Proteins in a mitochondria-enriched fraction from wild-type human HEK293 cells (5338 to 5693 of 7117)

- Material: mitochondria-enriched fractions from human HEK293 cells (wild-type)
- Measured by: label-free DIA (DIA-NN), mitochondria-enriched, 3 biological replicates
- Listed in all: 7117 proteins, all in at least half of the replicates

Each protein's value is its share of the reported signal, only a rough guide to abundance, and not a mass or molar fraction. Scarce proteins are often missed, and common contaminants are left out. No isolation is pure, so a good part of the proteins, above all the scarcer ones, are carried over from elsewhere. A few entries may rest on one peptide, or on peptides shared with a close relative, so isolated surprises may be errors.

Rank,Symbol,Description,Share (ppm),Found in
5338,PXMP2,Peroxisomal membrane protein 2,7.7,3/3
5339,GET1,Guided entry of tail-anchored proteins factor 1,7.7,3/3
5340,GALNT10,Polypeptide N-acetylgalactosaminyltransferase 10,7.7,3/3
5341,SELENOM,Selenoprotein M,7.7,3/3
5342,KBTBD11,Kelch repeat and BTB domain-containing protein 11,7.7,3/3
5343,IGSF1,Immunoglobulin superfamily member 1,7.7,3/3
5344,EPB41L5,Band 4.1-like protein 5,7.7,3/3
5345,STK4,Serine/threonine-protein kinase 4,7.7,3/3
5346,SAAL1,Protein SAAL1,7.7,3/3
5347,CELF2,CUGBP Elav-like family member 2,7.7,3/3
5348,OSBPL1A,Oxysterol-binding protein-related protein 1,7.7,3/3
5349,TBC1D1,TBC1 domain family member 1,7.7,3/3
5350,RECQL5,ATP-dependent DNA helicase Q5,7.7,3/3
5351,ANKMY2,Ankyrin repeat and MYND domain-containing protein 2,7.7,3/3
5352,TKFC,Triokinase/FMN cyclase,7.7,3/3
5353,AKT1S1,Proline-rich AKT1 substrate 1,7.7,3/3
5354,DDA1,DET1- and DDB1-associated protein 1,7.7,3/3
5355,MAP2K7,Dual specificity mitogen-activated protein kinase kinase 7,7.7,3/3
5356,LSM14B,Protein LSM14 homolog B,7.7,3/3
5357,KLHL22,Kelch-like protein 22,7.7,3/3
5358,FUT1,"Galactoside alpha-(1,2)-fucosyltransferase 1",7.7,3/3
5359,PAAT,ATPase PAAT,7.6,3/3
5360,ARAF,Serine/threonine-protein kinase A-Raf,7.6,3/3
5361,IFT122,Intraflagellar transport protein 122 homolog,7.6,3/3
5362,VTI1A,Vesicle transport through interaction with t-SNAREs homolog 1A,7.6,3/3
5363,PFDN2,Prefoldin subunit 2,7.6,3/3
5364,AREL1,Apoptosis-resistant E3 ubiquitin protein ligase 1,7.6,3/3
5365,NDUFB11,"NADH dehydrogenase [ubiquinone] 1 beta subcomplex subunit 11, mitochondrial",7.6,3/3
5366,TBC1D24,TBC1 domain family member 24,7.6,3/3
5367,MTAP,S-methyl-5'-thioadenosine phosphorylase,7.6,3/3
5368,SYBU,Syntabulin,7.6,3/3
5369,PAQR8,Membrane progestin receptor beta,7.6,3/3
5370,DDR1,Epithelial discoidin domain-containing receptor 1,7.6,3/3
5371,VAMP4,Vesicle-associated membrane protein 4,7.6,3/3
5372,GRAMD1C,Protein Aster-C,7.6,3/3
5373,ESPL1,Separin,7.6,3/3
5374,SLC47A1,Multidrug and toxin extrusion protein 1,7.6,3/3
5375,EPC1,Enhancer of polycomb homolog 1,7.6,3/3
5376,RBPMS2,RNA-binding protein with multiple splicing 2,7.6,3/3
5377,RHBDF1,Inactive rhomboid protein 1,7.6,3/3
5378,DIP2A,Disco-interacting protein 2 homolog A,7.6,3/3
5379,BACE2,Beta-secretase 2,7.6,3/3
5380,LAMA3,Laminin subunit alpha-3,7.6,3/3
5381,RUFY3,Protein RUFY3,7.5,3/3
5382,POMT2,Protein O-mannosyl-transferase 2,7.5,3/3
5383,C11orf68,UPF0696 protein C11orf68,7.5,3/3
5384,TRAM2,Translocating chain-associated membrane protein 2,7.5,3/3
5385,FAM83D,Protein FAM83D,7.5,3/3
5386,PCDHGB4,Protocadherin gamma-B4,7.5,2/3
5387,TSSC4,U5 small nuclear ribonucleoprotein TSSC4,7.5,3/3
5388,RSRC1,Serine/Arginine-related protein 53,7.5,3/3
5389,MICOS13,MICOS complex subunit MIC13,7.5,3/3
5390,ZNF148,Zinc finger protein 148,7.5,3/3
5391,SPTLC3,Serine palmitoyltransferase 3,7.5,3/3
5392,CA11,Carbonic anhydrase-related protein 11,7.5,3/3
5393,UPP1,Uridine phosphorylase 1,7.5,3/3
5394,CAPN7,Calpain-7,7.5,3/3
5395,Q6ZSR9,Uncharacterized protein FLJ45252,7.5,3/3
5396,YEATS2,YEATS domain-containing protein 2,7.5,3/3
5397,DYSF,Dysferlin,7.5,3/3
5398,CDC42BPB,Serine/threonine-protein kinase MRCK beta,7.5,3/3
5399,GDPD5,Glycerophosphodiester phosphodiesterase domain-containing protein 5,7.5,3/3
5400,ESCO1,N-acetyltransferase ESCO1,7.5,2/3
5401,FYN,Tyrosine-protein kinase Fyn,7.5,3/3
5402,SALL3,Sal-like protein 3,7.4,3/3
5403,VCPIP1,Deubiquitinating protein VCPIP1,7.4,3/3
5404,BHMT,Betaine--homocysteine S-methyltransferase 1,7.4,2/3
5405,SLC25A32,Solute carrier family 25 member 32,7.4,3/3
5406,SMPDL3B,Acid sphingomyelinase-like phosphodiesterase 3b,7.4,3/3
5407,TCAF2,TRPM8 channel-associated factor 2,7.4,3/3
5408,SMIM12,Small integral membrane protein 12,7.4,3/3
5409,TXN2,"Thioredoxin, mitochondrial",7.4,3/3
5410,PCDHB10,Protocadherin beta-10,7.4,3/3
5411,MICAL3,[F-actin]-monooxygenase MICAL3,7.4,3/3
5412,TBCC,Tubulin-specific chaperone C,7.4,2/3
5413,CHSY3,Chondroitin sulfate synthase 3,7.4,3/3
5414,PSMA2,Proteasome subunit alpha type-2,7.4,3/3
5415,AHCYL1,S-adenosylhomocysteine hydrolase-like protein 1,7.4,3/3
5416,TMEM50A,Transmembrane protein 50A,7.4,3/3
5417,METTL8,"tRNA N(3)-cytidine methyltransferase METTL8, mitochondrial",7.4,3/3
5418,FZD8,Frizzled-8,7.4,3/3
5419,AARSD1,Alanyl-tRNA editing protein Aarsd1,7.3,3/3
5420,CBLB,E3 ubiquitin-protein ligase CBL-B,7.3,3/3
5421,ALKBH3,Alpha-ketoglutarate-dependent dioxygenase alkB homolog 3,7.3,3/3
5422,RPP30,Ribonuclease P protein subunit p30,7.3,3/3
5423,HYCC2,Hyccin 2,7.3,3/3
5424,ATP1A3,Sodium/potassium-transporting ATPase subunit alpha-3,7.3,3/3
5425,TAF5L,TAF5-like RNA polymerase II p300/CBP-associated factor-associated factor 65 kDa subunit 5L,7.3,3/3
5426,NCK2,Cytoplasmic protein NCK2,7.3,3/3
5427,ZNF483,Zinc finger protein 483,7.3,3/3
5428,NUDCD1,NudC domain-containing protein 1,7.3,3/3
5429,TYRO3,Tyrosine-protein kinase receptor TYRO3,7.3,3/3
5430,RNASEL,2-5A-dependent ribonuclease,7.3,3/3
5431,ALG11,"GDP-Man:Man(3)GlcNAc(2)-PP-Dol alpha-1,2-mannosyltransferase",7.3,3/3
5432,IQCE,IQ domain-containing protein E,7.3,3/3
5433,DLG3,Disks large homolog 3,7.3,3/3
5434,HOXC9,Homeobox protein Hox-C9,7.3,3/3
5435,ZWINT,Outer kinetochore KNL1 complex subunit ZWINT,7.3,3/3
5436,NEK9,Serine/threonine-protein kinase Nek9,7.3,3/3
5437,TMEM101,Transmembrane protein 101,7.3,3/3
5438,B4GALNT4,N-acetyl-beta-glucosaminyl-glycoprotein 4-beta-N-acetylgalactosaminyltransferase 1,7.3,3/3
5439,MT-ND2,NADH-ubiquinone oxidoreductase chain 2,7.3,3/3
5440,CNOT8,CCR4-NOT transcription complex subunit 8,7.3,3/3
5441,NUSAP1,Nucleolar and spindle-associated protein 1,7.3,3/3
5442,EPHA5,Ephrin type-A receptor 5,7.3,3/3
5443,SHTN1,Shootin-1,7.3,3/3
5444,FSAF1,40S small subunit processome assembly factor 1,7.3,3/3
5445,PRR12,Proline-rich protein 12,7.3,3/3
5446,SMC6,Structural maintenance of chromosomes protein 6,7.3,3/3
5447,NAA30,N-alpha-acetyltransferase 30,7.3,3/3
5448,NXPE3,NXPE family member 3,7.2,2/3
5449,GATAD2A,Transcriptional repressor p66-alpha,7.2,3/3
5450,H2BC12,Histone H2B type 1-K,7.2,3/3
5451,MARF1,Meiosis regulator and mRNA stability factor 1,7.2,3/3
5452,PFDN5,Prefoldin subunit 5,7.2,3/3
5453,GGA2,ADP-ribosylation factor-binding protein GGA2,7.2,3/3
5454,MFSD9,Major facilitator superfamily domain-containing protein 9,7.2,3/3
5455,UVRAG,UV radiation resistance-associated gene protein,7.2,3/3
5456,HOOK3,Protein Hook homolog 3,7.2,3/3
5457,PYCR3,Pyrroline-5-carboxylate reductase 3,7.2,3/3
5458,SLC25A6,ADP/ATP translocase 3,7.2,2/3
5459,PON2,Serum paraoxonase/arylesterase 2,7.2,3/3
5460,TRAPPC11,Trafficking protein particle complex subunit 11,7.2,3/3
5461,MGA,MAX gene-associated protein,7.2,3/3
5462,DNAJB2,DnaJ homolog subfamily B member 2,7.2,3/3
5463,TOM1L2,TOM1-like protein 2,7.2,3/3
5464,CAV2,Caveolin-2,7.2,3/3
5465,PHLPP1,PH domain leucine-rich repeat-containing protein phosphatase 1,7.2,3/3
5466,NDRG2,Protein NDRG2,7.2,3/3
5467,CC2D1B,Coiled-coil and C2 domain-containing protein 1B,7.2,3/3
5468,APEH,Acylamino-acid-releasing enzyme,7.1,3/3
5469,JUN,Transcription factor Jun,7.1,3/3
5470,CCDC186,Coiled-coil domain-containing protein 186,7.1,3/3
5471,RALGAPA1,Ral GTPase-activating protein subunit alpha-1,7.1,3/3
5472,DIAPH3,Protein diaphanous homolog 3,7.1,3/3
5473,SCD5,Stearoyl-CoA desaturase 5,7.1,3/3
5474,KBTBD6,Kelch repeat and BTB domain-containing protein 6,7.1,3/3
5475,TTC7A,Tetratricopeptide repeat protein 7A,7.1,3/3
5476,ECM1,Extracellular matrix protein 1,7.1,3/3
5477,CREG1,Protein CREG1,7.1,3/3
5478,ANAPC2,Anaphase-promoting complex subunit 2,7.1,3/3
5479,TRAPPC4,Trafficking protein particle complex subunit 4,7.1,3/3
5480,PMM2,Phosphomannomutase 2,7.1,3/3
5481,SEC22A,Vesicle-trafficking protein SEC22a,7.1,3/3
5482,JUND,Transcription factor JunD,7.1,3/3
5483,ALAD,Delta-aminolevulinic acid dehydratase,7,3/3
5484,GPATCH1,G patch domain-containing protein 1,7,3/3
5485,CD59,CD59 glycoprotein,7,3/3
5486,CTDSPL2,CTD small phosphatase-like protein 2,7,3/3
5487,STX11,Syntaxin-11,7,3/3
5488,GAS2L3,GAS2-like protein 3,7,3/3
5489,RIPK1,Receptor-interacting serine/threonine-protein kinase 1,7,3/3
5490,PLSCR4,Phospholipid scramblase 4,7,3/3
5491,RBM47,RNA-binding protein 47,7,3/3
5492,PLEKHF2,Pleckstrin homology domain-containing family F member 2,7,3/3
5493,IFT74,Intraflagellar transport protein 74 homolog,7,3/3
5494,DNAAF10,Dynein axonemal assembly factor 10,7,3/3
5495,RHOF,Rho-related GTP-binding protein RhoF,7,3/3
5496,BSDC1,BSD domain-containing protein 1,7,3/3
5497,FAM50A,Protein FAM50A,7,3/3
5498,GPC1,Glypican-1,7,3/3
5499,ZDHHC23,Palmitoyltransferase ZDHHC23,7,3/3
5500,TRPV3,Transient receptor potential cation channel subfamily V member 3,7,3/3
5501,FERMT1,Fermitin family homolog 1,7,3/3
5502,BAP1,Ubiquitin carboxyl-terminal hydrolase BAP1,7,3/3
5503,ESS2,Splicing factor ESS-2 homolog,6.9,3/3
5504,RPS6KA1,Ribosomal protein S6 kinase alpha-1,6.9,3/3
5505,IMMP1L,Mitochondrial inner membrane protease subunit 1,6.9,3/3
5506,RBM19,Probable RNA-binding protein 19,6.9,3/3
5507,TMEM104,Transmembrane protein 104,6.9,2/3
5508,EHBP1,EH domain-binding protein 1,6.9,3/3
5509,CNTNAP3B,Contactin-associated protein-like 3B,6.9,3/3
5510,RELCH,RAB11-binding protein RELCH,6.9,3/3
5511,TAGLN,Transgelin,6.9,2/3
5512,PLCD1,"1-phosphatidylinositol 4,5-bisphosphate phosphodiesterase delta-1",6.9,3/3
5513,KLF3,Krueppel-like factor 3,6.9,3/3
5514,TMED3,Transmembrane emp24 domain-containing protein 3,6.9,3/3
5515,PPP4R1,Serine/threonine-protein phosphatase 4 regulatory subunit 1,6.9,3/3
5516,ZC3H14,Zinc finger CCCH domain-containing protein 14,6.9,3/3
5517,NAGK,N-acetyl-D-glucosamine kinase,6.9,3/3
5518,C8orf33,UPF0488 protein C8orf33,6.9,3/3
5519,PCDH7,Protocadherin-7,6.9,3/3
5520,IQSEC1,IQ motif and SEC7 domain-containing protein 1,6.9,3/3
5521,TMEM17,Transmembrane protein 17,6.9,3/3
5522,SLC9A1,Sodium/hydrogen exchanger 1,6.8,3/3
5523,ANAPC10,Anaphase-promoting complex subunit 10,6.8,3/3
5524,POP4,Ribonuclease P protein subunit p29,6.8,3/3
5525,MAN2B2,Epididymis-specific alpha-mannosidase,6.8,3/3
5526,RFX1,MHC class II regulatory factor RFX1,6.8,3/3
5527,UCP2,Dicarboxylate carrier SLC25A8,6.8,3/3
5528,SRP19,Signal recognition particle 19 kDa protein,6.8,3/3
5529,UBE2G2,Ubiquitin-conjugating enzyme E2 G2,6.8,3/3
5530,SULF2,Extracellular sulfatase Sulf-2,6.8,3/3
5531,MPDZ,Multiple PDZ domain protein,6.8,3/3
5532,SGCE,Epsilon-sarcoglycan,6.8,3/3
5533,TRAF3,TNF receptor-associated factor 3,6.8,3/3
5534,C8orf76,Uncharacterized protein C8orf76,6.8,3/3
5535,TRAPPC12,Trafficking protein particle complex subunit 12,6.8,3/3
5536,CDH3,Cadherin-3,6.8,3/3
5537,TAF12,Transcription initiation factor TFIID subunit 12,6.8,3/3
5538,CENPM,Centromere protein M,6.8,3/3
5539,ELOVL7,Very long chain fatty acid elongase 7,6.8,3/3
5540,PTP4A1,Protein tyrosine phosphatase type IVA 1,6.8,3/3
5541,CDR2,Cerebellar degeneration-related protein 2,6.8,3/3
5542,CD70,CD70 antigen,6.7,3/3
5543,ATAT1,Alpha-tubulin N-acetyltransferase 1,6.7,3/3
5544,USP42,Ubiquitin carboxyl-terminal hydrolase 42,6.7,3/3
5545,OFD1,Centriole and centriolar satellite protein OFD1,6.7,3/3
5546,YTHDF3,YTH domain-containing family protein 3,6.7,3/3
5547,ABHD6,Monoacylglycerol lipase ABHD6,6.7,3/3
5548,CCNH,Cyclin-H,6.7,3/3
5549,GORASP2,Golgi reassembly-stacking protein 2,6.7,3/3
5550,NKX2-4,Homeobox protein Nkx-2.4,6.7,2/3
5551,GGNBP2,Gametogenetin-binding protein 2,6.7,3/3
5552,ARHGEF26,Rho guanine nucleotide exchange factor 26,6.7,3/3
5553,SAMD4B,Protein Smaug homolog 2,6.7,3/3
5554,PPP4R3A,Serine/threonine-protein phosphatase 4 regulatory subunit 3A,6.7,3/3
5555,CHM,Rab proteins geranylgeranyltransferase component A 1,6.7,3/3
5556,PCDHB16,Protocadherin beta-16,6.7,3/3
5557,UBLCP1,Ubiquitin-like domain-containing CTD phosphatase 1,6.7,3/3
5558,AKAP11,A-kinase anchor protein 11,6.7,3/3
5559,SLX9,Ribosome biogenesis protein SLX9 homolog,6.7,3/3
5560,EXOSC3,Exosome complex component RRP40,6.7,3/3
5561,ANGPTL2,Angiopoietin-related protein 2,6.7,3/3
5562,HOMEZ,Homeobox and leucine zipper protein Homez,6.6,3/3
5563,B9D1,B9 domain-containing protein 1,6.6,3/3
5564,CNOT6L,CCR4-NOT transcription complex subunit 6-like,6.6,3/3
5565,TMEM178B,Transmembrane protein 178B,6.6,3/3
5566,ESPNL,Espin-like protein,6.6,2/3
5567,CACTIN,Splicing factor Cactin,6.6,3/3
5568,RAB6C,Ras-related protein Rab-6C,6.6,3/3
5569,MED6,Mediator of RNA polymerase II transcription subunit 6,6.6,3/3
5570,THUMPD3,tRNA (guanine(6)-N(2))-methyltransferase THUMP3,6.6,3/3
5571,C1orf122,Uncharacterized protein C1orf122,6.6,3/3
5572,PRKCI,Protein kinase C iota type,6.6,3/3
5573,PAIP2,Polyadenylate-binding protein-interacting protein 2,6.6,3/3
5574,DOCK9,Dedicator of cytokinesis protein 9,6.6,3/3
5575,STAMBPL1,AMSH-like protease,6.6,3/3
5576,LYSMD3,LysM and putative peptidoglycan-binding domain-containing protein 3,6.6,3/3
5577,CKS2,Cyclin-dependent kinases regulatory subunit 2,6.6,3/3
5578,APC,Adenomatous polyposis coli protein,6.6,3/3
5579,ABHD15,Protein ABHD15,6.6,3/3
5580,SUV39H1,Histone-lysine N-methyltransferase SUV39H1,6.6,3/3
5581,GINS4,DNA replication complex GINS protein SLD5,6.6,3/3
5582,DYNLT3,Dynein light chain Tctex-type 3,6.6,3/3
5583,METAP1D,"Methionine aminopeptidase 1D, mitochondrial",6.6,3/3
5584,GALE,UDP-glucose 4-epimerase,6.6,3/3
5585,UNG,Uracil-DNA glycosylase,6.6,3/3
5586,NUDT3,Diphosphoinositol polyphosphate phosphohydrolase 1,6.5,2/3
5587,SERINC3,Serine incorporator 3,6.5,3/3
5588,BECN1,Beclin-1,6.5,3/3
5589,MTRF1,"Peptide chain release factor 1, mitochondrial",6.5,3/3
5590,FAM177A1,Protein FAM177A1,6.5,3/3
5591,PPP2R1B,Serine/threonine-protein phosphatase 2A 65 kDa regulatory subunit A beta isoform,6.5,3/3
5592,LATS1,Serine/threonine-protein kinase LATS1,6.5,3/3
5593,ILK,Scaffold protein ILK,6.5,3/3
5594,MYLK,"Myosin light chain kinase, smooth muscle",6.5,3/3
5595,YJU2,Splicing factor YJU2,6.5,3/3
5596,STAMBP,STAM-binding protein,6.5,3/3
5597,IFT46,Intraflagellar transport protein 46 homolog,6.5,2/3
5598,STK26,Serine/threonine-protein kinase 26,6.5,3/3
5599,MAP2K2,Dual specificity mitogen-activated protein kinase kinase 2,6.5,3/3
5600,CEP76,Centrosomal protein of 76 kDa,6.5,3/3
5601,PODXL2,Podocalyxin-like protein 2,6.5,3/3
5602,GAA,Lysosomal alpha-glucosidase,6.5,3/3
5603,NDC80,Kinetochore protein NDC80 homolog,6.5,3/3
5604,PARP2,Poly [ADP-ribose] polymerase 2,6.5,3/3
5605,MTMR14,"Phosphatidylinositol-3,5-bisphosphate 3-phosphatase MTMR14",6.5,3/3
5606,ARL5B,ADP-ribosylation factor-like protein 5B,6.5,3/3
5607,OLFM2,Noelin-2,6.5,2/3
5608,GMPR2,GMP reductase 2,6.4,3/3
5609,ARHGAP8,Rho GTPase-activating protein 8,6.4,3/3
5610,NRCAM,Neuronal cell adhesion molecule,6.4,3/3
5611,FHIP2B,FHF complex subunit HOOK-interacting protein 2B,6.4,3/3
5612,SPATA20,Spermatogenesis-associated protein 20,6.4,3/3
5613,NUDT5,ADP-sugar pyrophosphatase,6.4,3/3
5614,TTF1,Transcription termination factor 1,6.4,3/3
5615,DYRK1A,Dual specificity tyrosine-phosphorylation-regulated kinase 1A,6.4,3/3
5616,TNPO3,Transportin-3,6.4,3/3
5617,SMAD2,Mothers against decapentaplegic homolog 2,6.4,3/3
5618,NCDN,Neurochondrin,6.4,3/3
5619,BCCIP,BRCA2 and CDKN1A-interacting protein,6.4,3/3
5620,TSNAX,Translin-associated protein X,6.4,3/3
5621,PRPF38B,Pre-mRNA-splicing factor 38B,6.4,3/3
5622,DFFA,DNA fragmentation factor subunit alpha,6.4,3/3
5623,METTL3,N(6)-adenosine-methyltransferase catalytic subunit METTL3,6.4,3/3
5624,NUF2,Kinetochore protein Nuf2,6.4,3/3
5625,ABCA7,Phospholipid-transporting ATPase ABCA7,6.4,3/3
5626,TRIM33,E3 ubiquitin-protein ligase TRIM33,6.4,3/3
5627,PRKCH,Protein kinase C eta type,6.4,3/3
5628,CLEC16A,Protein CLEC16A,6.4,3/3
5629,SCRN1,Secernin-1,6.4,3/3
5630,R3HDM4,R3H domain-containing protein 4,6.4,3/3
5631,CREB1,Cyclic AMP-responsive element-binding protein 1,6.4,3/3
5632,TMED8,Protein TMED8,6.3,3/3
5633,BICD1,Protein bicaudal D homolog 1,6.3,3/3
5634,UGCG,Ceramide glucosyltransferase,6.3,3/3
5635,CREBBP,CREB-binding protein,6.3,3/3
5636,CFAP97,Cilia- and flagella-associated protein 97,6.3,3/3
5637,PIK3C3,Phosphatidylinositol 3-kinase catalytic subunit type 3,6.3,3/3
5638,CEP43,Centrosomal protein 43,6.3,3/3
5639,TES,Testin,6.3,3/3
5640,EDEM1,ER degradation-enhancing alpha-mannosidase-like protein 1,6.3,3/3
5641,TOP1MT,"DNA topoisomerase I, mitochondrial",6.3,3/3
5642,DICER1,Endoribonuclease Dicer,6.3,3/3
5643,DTNBP1,Dysbindin,6.3,3/3
5644,RADIL,Ras-associating and dilute domain-containing protein,6.3,3/3
5645,KLHDC7A,Kelch domain-containing protein 7A,6.3,3/3
5646,MEMO1,Protein MEMO1,6.3,3/3
5647,KIAA1671,Uncharacterized protein KIAA1671,6.3,3/3
5648,PHF5A,PHD finger-like domain-containing protein 5A,6.3,3/3
5649,FCHO2,F-BAR domain only protein 2,6.3,3/3
5650,BMPR1A,Bone morphogenetic protein receptor type-1A,6.3,3/3
5651,TAF6,Transcription initiation factor TFIID subunit 6,6.3,3/3
5652,TMEM39B,Transmembrane protein 39B,6.3,2/3
5653,ARHGAP26,Rho GTPase-activating protein 26,6.3,3/3
5654,HOXA13,Homeobox protein Hox-A13,6.3,3/3
5655,C19orf12,Protein C19orf12,6.3,3/3
5656,TBC1D5,TBC1 domain family member 5,6.3,3/3
5657,USP22,Ubiquitin carboxyl-terminal hydrolase 22,6.3,3/3
5658,ARSD,Arylsulfatase D,6.3,3/3
5659,CDC27,Cell division cycle protein 27 homolog,6.2,3/3
5660,ARL2BP,ADP-ribosylation factor-like protein 2-binding protein,6.2,3/3
5661,PEAK1,Inactive tyrosine-protein kinase PEAK1,6.2,3/3
5662,JAK1,Tyrosine-protein kinase JAK1,6.2,3/3
5663,GINM1,Glycoprotein integral membrane protein 1,6.2,3/3
5664,GUCD1,Protein GUCD1,6.2,3/3
5665,FIZ1,Flt3-interacting zinc finger protein 1,6.2,3/3
5666,ALDH16A1,Aldehyde dehydrogenase family 16 member A1,6.2,3/3
5667,DHX40,Probable ATP-dependent RNA helicase DHX40,6.2,3/3
5668,PANK2,"Pantothenate kinase 2, mitochondrial",6.2,3/3
5669,CLN6,Ceroid-lipofuscinosis neuronal protein 6,6.2,3/3
5670,RBP7,Retinoid-binding protein 7,6.2,3/3
5671,HAUS2,HAUS augmin-like complex subunit 2,6.2,3/3
5672,ELOVL2,Very long chain fatty acid elongase 2,6.2,3/3
5673,AKAP17A,A-kinase anchor protein 17A,6.2,3/3
5674,NFYA,Nuclear transcription factor Y subunit alpha,6.2,3/3
5675,ARHGEF6,Rho guanine nucleotide exchange factor 6,6.2,3/3
5676,SREBF1,Sterol regulatory element-binding protein 1,6.1,3/3
5677,DDHD2,Triacylglycerol hydrolase DDHD2,6.1,3/3
5678,KGD4,Alpha-ketoglutarate dehydrogenase component 4,6.1,3/3
5679,ARIH1,E3 ubiquitin-protein ligase ARIH1,6.1,3/3
5680,DCP1B,mRNA-decapping enzyme 1B,6.1,3/3
5681,APTX,Aprataxin,6.1,3/3
5682,DPYSL2,Dihydropyrimidinase-related protein 2,6.1,3/3
5683,NCAPH2,Condensin-2 complex subunit H2,6.1,2/3
5684,POLE3,DNA polymerase epsilon subunit 3,6.1,2/3
5685,KDM3B,Lysine-specific demethylase 3B,6.1,3/3
5686,ARHGAP12,Rho GTPase-activating protein 12,6.1,3/3
5687,BRMS1L,Breast cancer metastasis-suppressor 1-like protein,6.1,3/3
5688,NCK1,SH2/SH3 adapter protein NCK1,6.1,3/3
5689,RNGTT,mRNA-capping enzyme,6.1,3/3
5690,NCOA6,Nuclear receptor coactivator 6,6.1,3/3
5691,CEP68,Centrosomal protein of 68 kDa,6.1,3/3
5692,PIP5K1A,Phosphatidylinositol 4-phosphate 5-kinase type-1 alpha,6.1,3/3
5693,TBC1D17,TBC1 domain family member 17,6.1,3/3